## Zkscan3 Zinc finger protein with KRAB and SCAN domains 3 in Mus musculus

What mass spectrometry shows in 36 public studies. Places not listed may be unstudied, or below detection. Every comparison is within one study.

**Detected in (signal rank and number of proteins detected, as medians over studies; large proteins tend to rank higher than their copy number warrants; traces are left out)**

- embryo head — #2900 of 7400 (1 study)
- microglia — #3300 of 7000 (3 studies, 1900 to 4500)
- retinal progenitor cells — #2800 of 4700 (1 study)
- liver — #3900 of 8600 (3 studies, 2200 to 7200)
- E0771 cells — #3700 of 6000 (1 study)
- B cells — #4100 of 7500 (1 study)
- kidney — #4200 of 7500 (2 studies, 3900 to 4500)
- astrocytes — #3900 of 6100 (1 study)
- posterior presomitic mesoderm — #4300 of 7400 (1 study)
- embryonic cerebral cortex — #4000 of 6200 (2 studies, 3400 to 4600)
- anterior presomitic mesoderm — #4700 of 7500 (1 study)
- blood progenitor cells — #5000 of 8300 (1 study)
- somites — #4800 of 7500 (1 study)
- Th2 cells — #4700 of 7200 (2 studies, 4600 to 4800)

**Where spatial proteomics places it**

- nucleus — liver

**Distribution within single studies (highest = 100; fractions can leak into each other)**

- fractions of neural stem cells: nucleus 100, whole 22, cytosol 10

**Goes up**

- CYLD-deficient vs wild-type, day 4 of reprogramming — mouse embryonic fibroblasts and early iPSC colonies during reprogramming with Yamanaka factors — 1.7-fold (n=3)
- 120 h vs 0 h — mouse embryonic stem cell-derived gastruloids — 1.8-fold (n=3)
- 6-AN/Cys@ZIF-8 (24 h) vs untreated — mouse Hepa1-6 hepatoma cells — 2-fold (n=4)
- 4 weeks vs 1 week of age — kidney of C57BL/6J mice — 1.8-fold (n=10)
- zygotene vs leptotene spermatocytes — sorted male germ cells from mouse testis — 5.2-fold (n=3)

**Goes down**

- Myc knockout vs control — splenic follicular B cells from mice, sorted and activated in culture with anti-IgM and IL-4 for 24 h — 1.8-fold (n=3)
- anti-IgM (40 h) vs naive — B cells purified from lymph nodes of adult C57BL/6 mice — 2.7-fold (n=3)
- CD3/CD28 activation for 48 h vs non-stimulated, empty vector — primary CD4+ T cells from mice transduced with an empty vector — 1.8-fold (n=4)
- Elp3 knockout vs control, both with 50 nM rapamycin — mouse EPP2 pancreatic cancer cells with doxycycline-induced Cas9 — 1.6-fold (n=5)
- IgE, IL-4 and IL-33 vs untreated — cultured primary mouse mast cells — 1.9-fold (n=4)
- 24 h 2D culture of primary hepatocytes vs whole liver — primary hepatocytes isolated from liver of adult male C57BL/6NTac mice and 2D-cultured vs liver of adult male C57BL/6NTac mice — quantified only in Liver (n=8)
- round spermatids vs late diplotene spermatocytes — sorted male germ cells from mouse testis — 2.6-fold (n=3)
- early pachytene vs zygotene spermatocytes — sorted male germ cells from mouse testis — 1.9-fold (n=3)

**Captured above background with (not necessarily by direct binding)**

- anti-MYT1L pull-down vs IgG control, in wild-type mice — immunoprecipitates from brain hemispheres of newborn (P0) mice — 2.8-fold (n=3)
- anti-MYT1L pull-down vs IgG control, in heterozygous Myt1l mutant mice — immunoprecipitates from brain hemispheres of newborn (P0) mice — 3.8-fold (n=3)
- anti-MYT1L pull-down vs IgG control, in homozygous Myt1l mutant mice — immunoprecipitates from brain hemispheres of newborn (P0) mice — 3.2-fold (n=3)
- BirA*-LSD1 pull-down vs BirA*-NLS, before retinoic acid — streptavidin pull-downs from mouse embryonic stem cells stably expressing BirA* fusion proteins — 34-fold (n=4)
- BirA*-LSD1 pull-down vs BirA*-NLS, retinoic acid for 66 h — streptavidin pull-downs from mouse embryonic stem cells stably expressing BirA* fusion proteins — 19-fold (n=4)
- TRF2 ChIP vs IgG ChIP — ChIP pull-downs of crosslinked chromatin from mouse R1E embryonic stem cells — 48-fold (n=4)
- HA-ZKSCAN3 pull-down vs GFP-expressing cells — anti-HA pull-downs from mouse embryonic stem cells — quantified only in HA-ZKSCAN3 (n=3)

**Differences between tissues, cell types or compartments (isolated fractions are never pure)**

- lung vs liver, ZT7 — Mus musculus nuclear extract — 2.8-fold lower (n=3)
- nucleus vs whole cell input — mouse neural stem cells — 4.5-fold higher (n=4)
- nucleus vs cytosol — mouse neural stem cells — 9.6-fold higher (n=4)

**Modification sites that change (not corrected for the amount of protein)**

- S179 phosphorylation (Q91VW9): HBSS starvation (1 h) vs fed DMEM, in ULK1-re-expressing cells — ULK1/ULK2 double knockout mouse embryonic fibroblasts — 2.6-fold higher (n=5)
- S223 phosphorylation (Q91VW9): insulin (100 nM, 10 min) vs no insulin, in control cells — mouse 3T3-L1 adipocytes differentiated in culture — 1.5-fold higher (n=6)
- S223 phosphorylation (Q91VW9): insulin (100 nM, 10 min) vs no insulin, in dexamethasone-treated cells — mouse 3T3-L1 adipocytes differentiated in culture — 1.5-fold higher (n=4)
- S223 phosphorylation (Q91VW9): insulin (100 nM, 10 min) vs no insulin, in MPQ-treated cells — mouse 3T3-L1 adipocytes differentiated in culture — 1.8-fold higher (n=4)
- S223 phosphorylation (Q91VW9): insulin (100 nM, 10 min) vs no insulin, in antimycin A-treated cells — mouse 3T3-L1 adipocytes differentiated in culture — 1.5-fold higher (n=4); this study has 2 more such comparisons
- S223 phosphorylation (Q91VW9): HBSS starvation (1 h) vs fed DMEM, in ULK1-re-expressing cells — ULK1/ULK2 double knockout mouse embryonic fibroblasts — 1.6-fold higher (n=5)
- T136 phosphorylation (Q91VW9): dexamethasone vs untreated, both unstimulated — mouse 3T3-L1 adipocytes differentiated in culture — 1.9-fold higher (n=4)
- T136 phosphorylation (Q91VW9): etoposide (0.5 µM, 4 h) vs untreated — mouse embryonic stem cells grown in SILAC medium — 1.8-fold higher (n=2)